## EIF2A Eukaryotic translation initiation factor 2 subunit alpha in Arabidopsis thaliana [Q9FE78]

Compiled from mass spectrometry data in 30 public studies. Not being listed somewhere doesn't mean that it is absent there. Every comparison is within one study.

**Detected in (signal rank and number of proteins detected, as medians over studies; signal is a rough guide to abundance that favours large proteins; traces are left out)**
• mature pollen | rank 840 of 3700 (1 study)
• cultured cells | rank 1400 of 3500 (3 studies, 1000 to 3300)
• seed | rank 2100 of 7800 (1 study)
• embryo | rank 1100 of 1900 (1 study)
• root | rank 2100 of 6600 (5 studies, 1100 to 5000)
• shoot | rank 1900 of 5200 (4 studies, 300 to 3400)
• cell suspension culture | rank 1900 of 4800 (1 study)
• seedling | rank 2000 of 4800 (10 studies, middle half 1700 to 2500)
• dry seed | rank 1900 of 2800 (1 study)
• leaf | rank 2500 of 4300 (1 study)
• whole plant | rank 3100 of 4800 (4 studies, 2000 to 5700)

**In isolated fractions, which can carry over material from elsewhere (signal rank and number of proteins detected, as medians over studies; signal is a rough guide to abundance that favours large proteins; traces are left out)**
• cell suspension culture, soluble fraction | rank 880 of 6000 (1 study)

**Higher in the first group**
• 3-day-old Arabidopsis thaliana seedlings; bpg2-2 mutant vs wild type: 2.5-fold (n=3)
• 3-day-old Arabidopsis thaliana seedlings; bpg2 mutant with heterozygous uS10c deletion vs wild type: 2.3-fold (n=3)

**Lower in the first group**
• 15-day-old Arabidopsis thaliana Col-0 seedlings grown on MS agar with 1% sucrose; cycloheximide (24 h) vs no cycloheximide (24 h), wild type: 1.6-fold (n=5)
• Arabidopsis thaliana Col-0 plants; nitrogen starvation vs control with nitrogen: 3.5-fold (n=4)
• Arabidopsis thaliana plants; nitrogen starvation vs control with nitrogen, in atg5 knockout: 2.6-fold (n=4)
• Arabidopsis thaliana plants; nitrogen starvation vs control with nitrogen, in atg7 knockout: 2.8-fold (n=4)
• Arabidopsis thaliana plants; nitrogen starvation vs control with nitrogen, in atg8 nine-gene mutant: 2.9-fold (n=4)

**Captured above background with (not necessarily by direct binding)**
• streptavidin bead pull-downs of nucleoplasmic extracts from aerial parts of 14-day-old Arabidopsis thaliana Col-0 plants; pri-miR159a stem-loop RNA pull-down vs empty beads: 2.1-fold (n=4)